**Peroxisomal membrane protein 11B (Pex11b), Mus musculus [Q9Z210]**

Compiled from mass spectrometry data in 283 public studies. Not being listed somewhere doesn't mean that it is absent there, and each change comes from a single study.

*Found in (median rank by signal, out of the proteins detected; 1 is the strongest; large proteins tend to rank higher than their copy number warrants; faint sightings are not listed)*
- cortico-hippocampal neurons  #270 of 4000 (1 study)
- mini-oocytes  #520 of 6000 (1 study)
- germinal vesicle oocytes  #800 of 3800 (2 studies)
- oocytes and preimplantation embryos  #750 of 2600 (1 study)
- full-grown oocytes  #940 of 3200 (2 studies, 570 to 1300)
- hepatocytes  #1400 of 7100 (2 studies, 1100 to 1700)
- MII oocytes  #1200 of 5200 (3 studies, 1200 to 1700)
- metaphase II oocytes  #770 of 1600 (1 study)
- late 2-cell embryo  #1400 of 5200 (2 studies, 1300 to 1600)
- 1-cell embryo  #790 of 1500 (1 study)
- morula  #840 of 1600 (3 studies, 820 to 1600)
- colon epithelium (Mus musculus with Citrobacter rodentium)  #1700 of 6300 (1 study)
- 2-cell embryo  #930 of 1800 (2 studies, 660 to 1200)
- oocytes  #1300 of 3600 (5 studies, 780 to 3900)
- C2C12 cells  #1900 of 7200 (1 study)
- late 1-cell embryo  #1600 of 5200 (2 studies, 1500 to 1800)
- 4-cell embryo  #1000 of 2000 (3 studies, 670 to 1600)
- splenic red pulp macrophages  #1900 of 6400 (1 study)
- small intestine epithelium  #1700 of 4900 (1 study)
- skeletal muscle fibers  #1100 of 1800 (1 study)
- BV-2 cells  #2000 of 6200 (3 studies, 1500 to 3900)
- subcutaneous adipose tissue  #2400 of 8700 (1 study)
- cortex  #2200 of 6700 (1 study)
- cortical thymic epithelial cells  #1500 of 2900 (1 study)
- Neuro-2a cells  #2400 of 7200 (2 studies, 2100 to 2600)
- MIN6 cells  #2600 of 8300 (1 study)
- visceral adipose tissue  #2600 of 8700 (1 study)
- hippocampal neurons  #2500 of 8000 (1 study)
- 8-cell embryo  #1400 of 2400 (3 studies, 680 to 1600)
- blood myeloid cells  #2300 of 6000 (1 study)
- primary neurons  #2900 of 9200 (1 study)
- hematopoietic progenitor cells  #2500 of 6600 (1 study)
- cultured microglia  #2700 of 7000 (1 study)
- cardiomyocytes  #2400 of 5800 (2 studies, 1800 to 3100)
- NSC-34 cells  #2600 of 6300 (1 study)
- quadriceps muscle  #2200 of 4700 (2 studies, 810 to 3700)
- kidney  #2500 of 5900 (14 studies, middle half 2200 to 2800)
- ovary  #2700 of 6900 (2 studies, 1900 to 3600)
- Th2 cells  #2800 of 7100 (1 study)
- jejunum  #2500 of 5400 (3 studies, 2400 to 5200)
- RAW264.7 cells  #2400 of 5100 (2 studies, 2000 to 2700)
- hepatoma cells  #3100 of 8600 (1 study)
- gonadal white adipocytes  #3000 of 7600 (1 study)
- alveolar macrophages  #2200 of 4000 (1 study)
- cortical astrocytes  #2800 of 6500 (1 study)
- liver-recruited macrophages  #2400 of 4600 (1 study)
- dorsal root ganglion  #3300 of 8800 (2 studies, 3100 to 3500)
- Y1 cells  #2000 of 3400 (1 study)
- small intestine  #2900 of 6900 (1 study)
- cortical cultures (Mus musculus with Human alphaherpesvirus 1)  #2300 of 4100 (1 study)
- podocytes  #3100 of 7400 (1 study)
- liver  #2700 of 5700 (49 studies, middle half 2000 to 3300)
- colon epithelial cells  #3000 of 6800 (3 studies, 2800 to 5300)
- γδT17 cells  #2800 of 6100 (1 study)
- C2C12 myotubes  #2700 of 5300 (2 studies, 1700 to 3600)
- testis  #3000 of 6600 (6 studies, 1600 to 5600)
- GT1-7 cells  #2200 of 3700 (1 study)
- primary myoblasts  #2900 of 6000 (1 study)
- pancreatic islets  #3400 of 8400 (3 studies, 2900 to 4500)
- brown adipose tissue  #2900 of 6100 (3 studies, 2400 to 3800)
- MutuDC cells  #3000 of 6400 (1 study)
- left ventricle  #2700 of 4900 (4 studies, 2100 to 3000)
- Ba/F3 cells  #2900 of 5700 (1 study)
- cortical cultures  #2500 of 4200 (1 study)
- embryo  #2800 of 5400 (2 studies, 2200 to 3500)
- heart  #2700 of 4900 (11 studies, middle half 2200 to 3000)
- skeletal muscle  #3000 of 6200 (2 studies, 2400 to 3700)
- left atrium  #2800 of 5300 (2 studies, 2100 to 3500)
- mIMCD3 cells  #2900 of 5400 (1 study)
- N9 microglia  #3100 of 6300 (1 study)
- microglia  #3300 of 7000 (5 studies, 2300 to 6400)
- spinal cord macrophages  #3600 of 8400 (1 study)
- gastrocnemius muscle  #2600 of 4300 (2 studies, 2000 to 3200)
- right ventricle  #2800 of 4900 (3 studies, 2100 to 3100)
- immortalized macrophages  #2800 of 4900 (1 study)
- intestinal epithelial cells  #3400 of 7300 (1 study)
- soleus muscle  #2800 of 5000 (3 studies, 2800 to 2900)
- head  #3100 of 5800 (1 study)
- cerebral cortex  #3400 of 7100 (4 studies, 2800 to 4400)
- right atrium  #3000 of 5500 (2 studies, 2200 to 3800)
- peritoneal mast cells  #2800 of 4700 (1 study)
- heart left ventricle  #2800 of 4700 (2 studies, 2600 to 3100)
- hippocampus  #3400 of 6600 (11 studies, middle half 3000 to 3800)
- sperm  #2700 of 4200 (1 study)
- gastruloids  #3100 of 5500 (1 study)
- round spermatids  #3300 of 6100 (2 studies)
- Hepa 1-6 cells  #3300 of 6100 (2 studies, 1900 to 4800)
- embryonic fibroblasts  #3500 of 6700 (8 studies, middle half 2800 to 4200)
- glomeruli  #4200 of 9700 (1 study)
- forebrain excitatory neurons  #2900 of 4700 (1 study)
- intestinal organoids  #3100 of 5300 (2 studies, 2300 to 3900)
- ileum  #3400 of 6100 (1 study)
- thymus  #3800 of 7900 (2 studies)
- kidney tubules  #3400 of 6100 (2 studies, 3300 to 3400)
- MH22a cells  #3500 of 6300 (1 study)
- CD8+ T cells  #3600 of 6700 (5 studies, 2000 to 4600)
- brain endothelial cells  #3300 of 5500 (3 studies, 2700 to 4000)
- brain  #3600 of 6700 (11 studies, middle half 3600 to 4100)
- IMG microglial cells  #3900 of 7700 (2 studies, 3700 to 4100)
- spermatocytes  #3700 of 7000 (1 study)
- corpus callosum  #3200 of 5100 (2 studies, 2900 to 3500)
- pancreas  #4000 of 7900 (1 study)
- activated CD4+ T cells  #3100 of 4600 (2 studies, 2900 to 3300)
- glomerulus  #3600 of 6100 (3 studies, 2900 to 4100)
- cytotoxic T cells  #3800 of 6800 (3 studies, 3600 to 4000)
- cancer-associated fibroblasts  #3500 of 5500 (1 study)
- cortical neurons  #3900 of 6900 (3 studies, 3400 to 5900)
- embryonic stem cells  #3600 of 5900 (10 studies, middle half 3000 to 4300)
- cerebellum  #3800 of 6600 (3 studies, 3700 to 4000)
- AML cells  #3500 of 5600 (1 study)
- lung  #4300 of 8400 (5 studies, 3300 to 6500)
- peritoneal macrophages  #3900 of 6800 (1 study)
- fibroblasts  #4200 of 7900 (1 study)
- pericytes  #3400 of 5000 (1 study)
- bone marrow-derived macrophages  #4200 of 7800 (3 studies, 2100 to 4400)
- B16-F10 cells  #4100 of 7400 (1 study)
- B cells  #4000 of 6800 (2 studies, 3900 to 4000)
- spermatogonia  #4100 of 7300 (1 study)
- distal colon  #3800 of 6000 (1 study)
- striatum  #4300 of 7800 (3 studies, 3900 to 5200)
- proximal colon  #3800 of 5900 (1 study)
- hypothalamus  #4000 of 6600 (2 studies, 3600 to 4400)
- bEnd.3 cells  #3700 of 5600 (1 study)
- LLC cells  #3700 of 5500 (1 study)
- retina  #4400 of 7500 (2 studies, 4100 to 4800)
- somites  #4500 of 7800 (1 study)
- neural progenitor cells  #4100 of 6300 (1 study)
- T cells  #4500 of 7400 (1 study)
- CD4+ T cells  #4400 of 7100 (6 studies, 2000 to 4700)
- activated B cells  #4600 of 7800 (2 studies, 4300 to 5000)
- NIH-3T3 cells  #4400 of 6800 (1 study)
- prefrontal cortex  #4200 of 6200 (1 study)
- anterior presomitic mesoderm  #4700 of 7800 (1 study)
- lymph node T cells  #4500 of 7000 (1 study)
- spleen  #4900 of 8500 (4 studies, 4100 to 5400)
- thalamus  #5100 of 8800 (1 study)
- lung fibroblasts  #4600 of 7100 (1 study)
- immortalized bone marrow-derived macrophages  #4300 of 6300 (1 study)
- posterior presomitic mesoderm  #4800 of 7800 (1 study)
- colon  #5200 of 8800 (3 studies, 5000 to 5500)
- bone marrow inflammatory monocytes  #4500 of 6700 (1 study)
- astrocytes  #4600 of 6800 (2 studies, 4200 to 4900)
- intestine  #5100 of 8000 (1 study)
- ML-1 cells  #4800 of 7000 (1 study)
- blood progenitor cells  #5500 of 8300 (1 study)

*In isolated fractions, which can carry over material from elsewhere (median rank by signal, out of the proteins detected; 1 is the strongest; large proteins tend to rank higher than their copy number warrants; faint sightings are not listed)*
- J774 macrophages, light membranes  #510 of 3100 (1 study)
- brain, membranes  #1300 of 4600 (1 study)
- brain microvessels, microvascular fragments  #2000 of 9100 (1 study)
- C2C12 cells, cytoplasm  #2100 of 6900 (1 study)
- bone marrow, membranes  #2500 of 8500 (1 study)

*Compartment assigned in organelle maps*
- peroxisome  kidney, E14TG2a cells

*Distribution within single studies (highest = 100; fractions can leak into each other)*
- left ventricle 100, right ventricle 92, left atrium 43, right atrium 41
- kidney 100, liver 82, brain 40
- 8-cell embryo 100, 4-cell embryo 97, late 2-cell embryo 95, morula 93, down to blastocyst 43
- BV-2 cells 100, microglia 50, cultured microglia 36
- kidney 100, liver 81, brain 44
- dorsal spinal cord 100, dorsal root ganglion 77, paw skin 44, sciatic nerve 25
- fractions of 4T1 cells: 2800 g pellet 100, blebbisomes 48, large extracellular vesicles 28, motile vesicles 13, down to small extracellular vesicles 3

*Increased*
- mouse embryonic fibroblasts and early iPSC colonies during reprogramming with Yamanaka factors | CYLD-deficient vs wild-type, day 3 of reprogramming | 1.5-fold (n=3)
- mouse embryonic fibroblasts and early iPSC colonies during reprogramming with Yamanaka factors | CYLD-deficient vs wild-type, day 4 of reprogramming | 1.9-fold (n=3)
- kidney of C57BL/6J mice | 4 weeks vs 1 week of age | 1.7-fold (n=10)
- cytoplasmic fraction of livers from 3-month-old C57BL/6 mice | hepatocyte-specific Atg7 knockout vs control | 2.2-fold
- cytoplasmic fraction of livers from 3-month-old C57BL/6 mice | hepatocyte Atg7 knockout with p62 S351A vs control | 2-fold
- cytoplasmic fraction of livers from 3-month-old C57BL/6 mice | hepatocyte Atg7 knockout with p62 T352A vs control | 2.6-fold
- oocytes isolated from mouse ovaries | postnatal day 5 vs day 2 | 4-fold (n=6)
- pancreas of mice | cerulein-induced acute pancreatitis vs sham | 1.7-fold (n=6)
- sorted male germ cells from mouse testis | early pachytene vs zygotene spermatocytes | 1.6-fold (n=3)
- subcutaneous white adipose tissue of male C57BL/6J mice | cold (5 °C) vs thermoneutral (30 °C), 3 weeks | 1.5-fold (n=5)

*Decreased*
- blastocysts from C57BL/6J female x PWK/PhJ male mice, cultured in vitro from 8-cell embryos vs full-grown oocytes of C57BL/6J female mice | blastocyst vs full-grown oocyte | 4.3-fold (n=2)
- in vitro activated cytotoxic T lymphocytes from mouse, maintained in IL-2 | Usp30 knockout vs wild type, IL-2 maintained | 2.9-fold (n=4)
- in vitro activated cytotoxic T lymphocytes from mouse, maintained in IL-2 | Usp30 knockout vs wild type, both restimulated with anti-CD3 for 4.5 h | 2.2-fold (n=4)
- in vitro activated cytotoxic T lymphocytes from mouse, maintained in IL-2 | Usp30 knockout vs wild type, both restimulated with anti-CD3 for 4.5 h plus cycloheximide | 2.9-fold (n=4)
- mouse embryonic stem cells (E14TG2a) differentiated towards epiblast-like cells | 72 h of epiblast-like cell induction vs untreated | 1.5-fold (n=4)
- mouse E14Tg2a embryonic stem cells | 2iL to serum/LIF for 3 days vs 2iL | quantified only in 2iL ground state (n=3)
- mouse embryonic stem cell-derived gastruloids | 72 h vs 0 h | 1.5-fold (n=3)
- kidney of adult male C57Bl6 mice | 30% caloric restriction vs ad libitum feeding, both with vehicle | quantified only in ad libitum (n=5)
- mitochondria isolated from liver of adult C3H/HeJ mice | DEN-induced tumor vs saline-treated liver | 2.2-fold (n=8)
- liver of mice | liver-specific Lonp1 knockout vs wild type | 1.8-fold (n=3)
- cultured primary mouse mast cells | IL-4 and IL-33 vs untreated | 2-fold (n=4)
- cultured primary mouse mast cells | IgE, IL-4 and IL-33 vs untreated | 1.6-fold (n=4)
- right ventricle of mice | Pkp2 conditional knockout vs control | 1.3-fold (n=5)
- sciatic nerve of C57BL/6J mice | 14-week-old vs 4-week-old females | 1.6-fold (n=3)

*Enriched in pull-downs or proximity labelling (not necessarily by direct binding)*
- microcystin-LR bead pull-downs from mouse embryonic fibroblasts | microcystin-LR beads vs empty beads, double knockout cells | 2.9-fold (n=3)

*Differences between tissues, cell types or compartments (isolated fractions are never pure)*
- extracellular vesicles from mouse 4T1 breast cancer cells | MoVes vs large EVs | 2.2-fold lower (n=3)
- Mus musculus | kidney vs brain | 2.5-fold higher (n=2)
- Mus musculus | kidney vs brain | 2.2-fold higher (n=2)
- Mus musculus nuclear extract | kidney vs liver, ZT10 | 1.7-fold higher (n=3)
- heart tissue of mice | left atrium vs left ventricle | 2-fold lower (n=3)
- Mus musculus | liver vs brain | 2.1-fold higher (n=2)
- Mus musculus | liver vs brain | 1.8-fold higher (n=2)
- Mus musculus | sorted mast cells vs total peritoneal exudate cells | 7-fold higher (n=6)
- heart tissue of mice | right atrium vs right ventricle | 2.3-fold lower (n=3)